# rplV, Large ribosomal subunit protein uL22 in Bacillus subtilis

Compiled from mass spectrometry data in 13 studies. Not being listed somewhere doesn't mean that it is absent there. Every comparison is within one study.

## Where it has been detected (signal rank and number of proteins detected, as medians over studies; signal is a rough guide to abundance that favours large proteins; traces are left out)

• cultured cells	rank 80 of 1700 (8 studies, middle half 29 to 250)
• spores	rank 310 of 1500 (2 studies, 150 to 470)
• spores and germinating cells	rank 790 of 1500 (1 study)

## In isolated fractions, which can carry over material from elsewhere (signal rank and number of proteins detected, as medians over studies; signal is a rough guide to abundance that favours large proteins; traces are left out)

• cultured cells, soluble fraction	rank 52 of 1700 (1 study)
• cultured cells, cytosol	rank 63 of 930 (2 studies, 38 to 88)

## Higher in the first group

• 75 g/L surfactin (10 min) vs untreated [Bacillus subtilis strain 168 (KM0) cells grown in mineral salt medium]: 2.3-fold (n=3)

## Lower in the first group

• 3% ethanol (60 min) vs untreated [Bacillus subtilis PY79 wild-type cells]: 1.8-fold (n=3)
• 60 min at 54 °C vs before heat shock, wild type [Bacillus subtilis cultures grown in LB medium at 37 °C]: 1.8-fold (n=3)
• 60 min at 54 °C vs before heat shock, ymcA deletion [Bacillus subtilis cultures grown in LB medium at 37 °C]: 1.8-fold (n=3)
• transition phase vs late exponential phase, wild type [Bacillus subtilis 168 cells grown in LB]: 2.1-fold (n=4)